Drosophila melanogaster Ras-related protein Rab-14 (Rab14)

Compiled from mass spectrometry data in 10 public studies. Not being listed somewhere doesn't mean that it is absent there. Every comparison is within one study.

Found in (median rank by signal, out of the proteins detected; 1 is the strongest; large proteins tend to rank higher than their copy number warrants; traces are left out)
• head | no. 1900 of 5300 (3 studies, 1200 to 2300)
• testis | no. 2100 of 5700 (1 study)
• S2R+ cells | no. 2000 of 4200 (1 study)
• prepupa | no. 2600 of 6900 (1 study)
• larva | no. 3000 of 5100 (2 studies, 2600 to 3300)

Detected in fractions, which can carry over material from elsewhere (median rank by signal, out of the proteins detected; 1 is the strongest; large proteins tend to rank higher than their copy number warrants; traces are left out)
• S2 cells, lipid droplets | no. 600 of 4100 (1 study)
• L2-4 cells, membranes | no. 1100 of 3900 (1 study)
• L2-4 cells, final pellet | no. 990 of 3300 (1 study)

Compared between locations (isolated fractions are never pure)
• jump muscle vs flight muscle [Drosophila melanogaster]: 1.7-fold lower (n=2)